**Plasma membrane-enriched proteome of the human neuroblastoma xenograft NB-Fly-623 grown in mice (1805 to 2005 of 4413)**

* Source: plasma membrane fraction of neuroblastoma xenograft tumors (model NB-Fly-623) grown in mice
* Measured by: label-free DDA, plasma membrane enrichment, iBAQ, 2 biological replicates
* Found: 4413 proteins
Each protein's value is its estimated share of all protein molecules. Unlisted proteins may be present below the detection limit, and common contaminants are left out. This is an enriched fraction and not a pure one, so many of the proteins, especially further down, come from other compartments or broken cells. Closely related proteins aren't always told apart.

1805. OPA1 Dynamin-like GTPase OPA1, mitochondrial	40 ppm
1806. CAMK2G Calcium/calmodulin-dependent protein kinase type II subunit gamma	40 ppm
1807. CMIP C-Maf-inducing protein	40 ppm
1808. CD63 CD63 antigen	40 ppm
1809. FAM162B Protein FAM162B	40 ppm
1810. LPCAT3 Lysophospholipid acyltransferase 5	40 ppm
1811. HNRNPAB Heterogeneous nuclear ribonucleoprotein A/B	40 ppm
1812. PUF60 Poly(U)-binding-splicing factor PUF60	40 ppm
1813. CMPK1 UMP-CMP kinase	40 ppm
1814. UBXN1 UBX domain-containing protein 1	40 ppm
1815. ENAH Protein enabled homolog	40 ppm
1816. GPX4 Phospholipid hydroperoxide glutathione peroxidase GPX4	39 ppm
1817. MFAP2 Microfibrillar-associated protein 2	39 ppm
1818. ERC1 ELKS/Rab6-interacting/CAST family member 1	39 ppm
1819. RECQL ATP-dependent DNA helicase Q1	39 ppm
1820. ANXA5 Annexin A5	39 ppm
1821. TARDBP TAR DNA-binding protein 43	39 ppm
1822. ABCB11 Bile salt export pump	39 ppm
1823. PLEC Plectin	39 ppm
1824. FNDC3A Fibronectin type-III domain-containing protein 3A	39 ppm
1825. NUDT3 Diphosphoinositol polyphosphate phosphohydrolase 1	39 ppm
1826. GLMP Glycosylated lysosomal membrane protein	39 ppm
1827. HYPK Huntingtin-interacting protein K	39 ppm
1828. MAGEA9 Melanoma-associated antigen 9	39 ppm
1829. ACSL4 Long-chain-fatty-acid--CoA ligase 4	39 ppm
1830. AP2A1 AP-2 complex subunit alpha-1	39 ppm
1831. ZNF512 Zinc finger protein 512	39 ppm
1832. SNX27 Sorting nexin-27	39 ppm
1833. GLT8D1 Glycosyltransferase 8 domain-containing protein 1	39 ppm
1834. CLPTM1 Putative lipid scramblase CLPTM1	39 ppm
1835. POGLUT3 Protein O-glucosyltransferase 3	39 ppm
1836. PSMD8 26S proteasome non-ATPase regulatory subunit 8	39 ppm
1837. KXD1 KxDL motif-containing protein 1	39 ppm
1838. PIN4 Peptidyl-prolyl cis-trans isomerase NIMA-interacting 4	39 ppm
1839. CSNK1G2 Casein kinase I isoform gamma-2	38 ppm
1840. EIF4A3 Eukaryotic initiation factor 4A-III	38 ppm
1841. DPY30 Protein dpy-30 homolog	38 ppm
1842. TMEFF1 Tomoregulin-1	38 ppm
1843. HSPA4L Heat shock 70 kDa protein 4L	38 ppm
1844. UBAC2 Ubiquitin-associated domain-containing protein 2	38 ppm
1845. RNF170 E3 ubiquitin-protein ligase RNF170	38 ppm
1846. CALD1 Caldesmon	38 ppm
1847. LRRC4B Leucine-rich repeat-containing protein 4B	38 ppm
1848. BZW1 eIF5-mimic protein 2	38 ppm
1849. BSCL2 Seipin	38 ppm
1850. RCC2 Protein RCC2	38 ppm
1851. CACNB1 Voltage-dependent L-type calcium channel subunit beta-1	37 ppm
1852. ALG1 Chitobiosyldiphosphodolichol beta-mannosyltransferase	37 ppm
1853. SEPHS1 Selenide, water dikinase 1	37 ppm
1854. GSK3A Glycogen synthase kinase-3 alpha	37 ppm
1855. MATR3 Matrin-3	37 ppm
1856. TMEM128 Transmembrane protein 128	37 ppm
1857. FKBP7 Peptidyl-prolyl cis-trans isomerase FKBP7	37 ppm
1858. GGT7 Glutathione hydrolase 7	37 ppm
1859. CYP20A1 Cytochrome P450 20A1	37 ppm
1860. UBFD1 Ubiquitin domain-containing protein UBFD1	37 ppm
1861. TMEM245 Transmembrane protein 245	37 ppm
1862. MVB12A Multivesicular body subunit 12A	37 ppm
1863. NRM Nurim	37 ppm
1864. PHPT1 14 kDa phosphohistidine phosphatase	37 ppm
1865. DENR Density-regulated protein	37 ppm
1866. ZDHHC13 Palmitoyltransferase ZDHHC13	37 ppm
1867. ARFGEF1 Brefeldin A-inhibited guanine nucleotide-exchange protein 1	37 ppm
1868. XPR1 Solute carrier family 53 member 1	37 ppm
1869. BACC1 BPTF-associated chromatin complex component 1	37 ppm
1870. DDX18 ATP-dependent RNA helicase DDX18	37 ppm
1871. IFT25 Intraflagellar transport protein 25 homolog	37 ppm
1872. SMIM7 Small integral membrane protein 7	36 ppm
1873. PTPN11 Tyrosine-protein phosphatase non-receptor type 11	36 ppm
1874. HNRNPDL Heterogeneous nuclear ribonucleoprotein D-like	36 ppm
1875. LSM8 U6 snRNA-associated Sm-like protein LSm8	36 ppm
1876. NIF3L1 NIF3-like protein 1	36 ppm
1877. FLNA Filamin-A	36 ppm
1878. BMPR1A Bone morphogenetic protein receptor type-1A	36 ppm
1879. EIF4G1 Eukaryotic translation initiation factor 4 gamma 1	36 ppm
1880. UBE2V2 Ubiquitin-conjugating enzyme E2 variant 2	36 ppm
1881. MRI1 Methylthioribose-1-phosphate isomerase	36 ppm
1882. SRP19 Signal recognition particle 19 kDa protein	36 ppm
1883. CNNM4 Metal transporter CNNM4	36 ppm
1884. TMEM106B Transmembrane protein 106B	36 ppm
1885. ACTL6A Actin-like protein 6A	36 ppm
1886. EI24 Etoposide-induced protein 2.4 homolog	36 ppm
1887. PSMD10 26S proteasome non-ATPase regulatory subunit 10	36 ppm
1888. EIF3E Eukaryotic translation initiation factor 3 subunit E	36 ppm
1889. MINPP1 Multiple inositol polyphosphate phosphatase 1	36 ppm
1890. ISOC1 Isochorismatase domain-containing protein 1	36 ppm
1891. SLC25A24 Mitochondrial adenyl nucleotide antiporter SLC25A24	36 ppm
1892. SRCIN1 SRC kinase signaling inhibitor 1	36 ppm
1893. SELENOT Thioredoxin reductase-like selenoprotein T	35 ppm
1894. CDK6 Cyclin-dependent kinase 6	35 ppm
1895. PLOD3 Multifunctional procollagen lysine hydroxylase and glycosyltransferase LH3	35 ppm
1896. PCDHGC3 Protocadherin gamma-C3	35 ppm
1897. NECTIN1 Nectin-1	35 ppm
1898. MBP Myelin basic protein	35 ppm
1899. SLC29A1 Equilibrative nucleoside transporter 1	35 ppm
1900. CIAO1 Probable cytosolic iron-sulfur protein assembly protein CIAO1	35 ppm
1901. NDUFA6 NADH dehydrogenase [ubiquinone] 1 alpha subcomplex subunit 6	35 ppm, seen in 1 of 2
1902. SLC27A3 Long-chain fatty acid transport protein 3	35 ppm
1903. PDCD4 Programmed cell death protein 4	35 ppm
1904. AP3D1 AP-3 complex subunit delta-1	35 ppm
1905. SPARC SPARC	35 ppm
1906. FXR1 RNA-binding protein FXR1	35 ppm
1907. TMEM59L Transmembrane protein 59-like	34 ppm
1908. NDUFV2 NADH dehydrogenase [ubiquinone] flavoprotein 2, mitochondrial	34 ppm
1909. AGPAT3 1-acyl-sn-glycerol-3-phosphate acyltransferase gamma	34 ppm
1910. MAPRE2 Microtubule-associated protein RP/EB family member 2	34 ppm
1911. NECTIN3 Nectin-3	34 ppm
1912. HGSNAT Heparan-alpha-glucosaminide N-acetyltransferase	34 ppm
1913. MLLT11 Protein AF1q	34 ppm
1914. ELAVL4 ELAV-like protein 4	34 ppm
1915. SETDB1 Histone-lysine N-methyltransferase SETDB1	34 ppm
1916. TERF2IP Telomeric repeat-binding factor 2-interacting protein 1	34 ppm
1917. HADHB Trifunctional enzyme subunit beta, mitochondrial	34 ppm
1918. SRC Proto-oncogene tyrosine-protein kinase Src	34 ppm
1919. AGO2 Protein argonaute-2	34 ppm
1920. SMC3 Structural maintenance of chromosomes protein 3	34 ppm
1921. SEC24C Protein transport protein Sec24C	34 ppm
1922. HGS Hepatocyte growth factor-regulated tyrosine kinase substrate	34 ppm
1923. SCAMP4 Secretory carrier-associated membrane protein 4	34 ppm, seen in 1 of 2
1924. ZPR1 Zinc finger protein ZPR1	34 ppm
1925. RABAC1 Prenylated Rab acceptor protein 1	34 ppm, seen in 1 of 2
1926. HEBP2 Heme-binding protein 2	34 ppm
1927. RBBP9 Serine hydrolase RBBP9	33 ppm
1928. KATNAL2 Katanin p60 ATPase-containing subunit A-like 2	33 ppm
1929. ATAT1 Alpha-tubulin N-acetyltransferase 1	33 ppm
1930. CLCN6 H(+)/Cl(-) exchange transporter 6	33 ppm
1931. NUDT21 Cleavage and polyadenylation specificity factor subunit 5	33 ppm
1932. MBOAT2 Membrane-bound glycerophospholipid O-acyltransferase 2	33 ppm
1933. FKBP5 Peptidyl-prolyl cis-trans isomerase FKBP5	33 ppm
1934. FUS RNA-binding protein FUS	33 ppm
1935. GAMT Guanidinoacetate N-methyltransferase	33 ppm
1936. MAPK3 Mitogen-activated protein kinase 3	33 ppm
1937. NDUFA9 NADH dehydrogenase [ubiquinone] 1 alpha subcomplex subunit 9, mitochondrial	33 ppm
1938. DNAJB6 DnaJ homolog subfamily B member 6	33 ppm
1939. SLC5A3 Sodium/myo-inositol cotransporter	33 ppm
1940. H1-3 Histone H1.3	33 ppm
1941. MAP1S Microtubule-associated protein 1S	33 ppm
1942. BCS1L Mitochondrial chaperone BCS1	33 ppm
1943. MOB4 MOB-like protein phocein	33 ppm
1944. RAB3GAP1 Rab3 GTPase-activating protein catalytic subunit	33 ppm
1945. NCAPH Condensin complex subunit 2	33 ppm
1946. LRP1 Prolow-density lipoprotein receptor-related protein 1	33 ppm
1947. PTPRF Receptor-type tyrosine-protein phosphatase F	33 ppm
1948. CDC42SE2 CDC42 small effector protein 2	33 ppm, seen in 1 of 2
1949. CORO1B Coronin-1B	33 ppm
1950. FSD1L FSD1-like protein	33 ppm
1951. SLC25A12 Electrogenic aspartate/glutamate antiporter SLC25A12, mitochondrial	33 ppm
1952. UBE2O (E3-independent) E2 ubiquitin-conjugating enzyme	33 ppm
1953. SNX6 Sorting nexin-6	33 ppm
1954. EIF3D Eukaryotic translation initiation factor 3 subunit D	32 ppm
1955. TPP1 Tripeptidyl-peptidase 1	32 ppm
1956. ATP2B2 Plasma membrane calcium-transporting ATPase 2	32 ppm
1957. PRKAA1 5'-AMP-activated protein kinase catalytic subunit alpha-1	32 ppm
1958. MAD2L1 Mitotic spindle assembly checkpoint protein MAD2A	32 ppm
1959. CNOT9 CCR4-NOT transcription complex subunit 9	32 ppm
1960. HAT1 Histone acetyltransferase type B catalytic subunit	32 ppm
1961. NFXL1 NF-X1-type zinc finger protein NFXL1	32 ppm
1962. CNN3 Calponin-3	32 ppm
1963. EFR3A Protein EFR3 homolog A	32 ppm
1964. STARD3NL STARD3 N-terminal-like protein	32 ppm
1965. SNRPF Small nuclear ribonucleoprotein F	32 ppm, seen in 1 of 2
1966. SRSF2/SRSF8 Serine/arginine-rich splicing factor 2	32 ppm
1967. GOT2 Aspartate aminotransferase, mitochondrial	32 ppm
1968. PTPRS Receptor-type tyrosine-protein phosphatase S	32 ppm
1969. ATP6AP1 V-type proton ATPase subunit S1	32 ppm
1970. RAB30 Ras-related protein Rab-30	32 ppm
1971. NUMA1 Nuclear mitotic apparatus protein 1	32 ppm
1972. PHGDH D-3-phosphoglycerate dehydrogenase	32 ppm
1973. BAG2 BAG family molecular chaperone regulator 2	32 ppm
1974. SEC23A Protein transport protein Sec23A	32 ppm
1975. RNASEH2C Ribonuclease H2 subunit C	32 ppm
1976. RMDN1 Regulator of microtubule dynamics protein 1	32 ppm
1977. NCSTN Nicastrin	32 ppm
1978. CD320 CD320 antigen	31 ppm
1979. OGT UDP-N-acetylglucosamine--peptide N-acetylglucosaminyltransferase 110 kDa subunit	31 ppm
1980. NDUFA10 NADH dehydrogenase [ubiquinone] 1 alpha subcomplex subunit 10, mitochondrial	31 ppm
1981. SLC4A1 Band 3 anion transport protein	31 ppm
1982. ALS2 Alsin	31 ppm
1983. PAK1 Serine/threonine-protein kinase PAK 1	31 ppm
1984. PFAS Phosphoribosylformylglycinamidine synthase	31 ppm
1985. ALG11 GDP-Man:Man(3)GlcNAc(2)-PP-Dol alpha-1,2-mannosyltransferase	31 ppm
1986. SMC2 Structural maintenance of chromosomes protein 2	31 ppm
1987. LPGAT1 Acyl-CoA:lysophosphatidylglycerol acyltransferase 1	31 ppm
1988. DCTN4 Dynactin subunit 4	31 ppm
1989. LAMP2 Lysosome-associated membrane glycoprotein 2	31 ppm
1990. UBTD2 Ubiquitin domain-containing protein 2	31 ppm
1991. DGAT1 Diacylglycerol O-acyltransferase 1	31 ppm
1992. MEGF9 Multiple epidermal growth factor-like domains protein 9	31 ppm
1993. NUP155 Nuclear pore complex protein Nup155	31 ppm
1994. REEP4 Receptor expression-enhancing protein 4	31 ppm
1995. SEC31A Protein transport protein Sec31A	31 ppm
1996. SUB1 Activated RNA polymerase II transcriptional coactivator p15	31 ppm
1997. PTPRN Receptor-type tyrosine-protein phosphatase-like N	31 ppm
1998. TMEM168 Transmembrane protein 168	31 ppm
1999. CTBP2 C-terminal-binding protein 2	31 ppm
2000. SLC2A3 Solute carrier family 2, facilitated glucose transporter member 3	31 ppm
2001. NMT1 Glycylpeptide N-tetradecanoyltransferase 1	31 ppm
2002. DCK Deoxycytidine kinase	31 ppm
2003. BORCS5 BLOC-1-related complex subunit 5	31 ppm
2004. NRAS GTPase NRas	31 ppm
2005. KHSRP Far upstream element-binding protein 2	31 ppm